Title: CTHT_0042300, Class E vacuolar protein-sorting machinery protein HSE1, Chaetomium thermophilum [G0SAH4]

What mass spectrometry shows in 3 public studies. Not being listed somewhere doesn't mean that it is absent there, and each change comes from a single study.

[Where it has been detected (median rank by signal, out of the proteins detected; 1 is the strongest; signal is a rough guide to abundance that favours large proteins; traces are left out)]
mycelium [rank 570 of 3700 (1 study)]
cultured cells [rank 1300 of 5000 (1 study)]

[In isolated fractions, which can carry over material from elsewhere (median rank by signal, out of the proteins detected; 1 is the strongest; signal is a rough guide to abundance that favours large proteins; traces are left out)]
cultured cells, high-molecular-weight SEC fractions [rank 840 of 3000 (1 study)]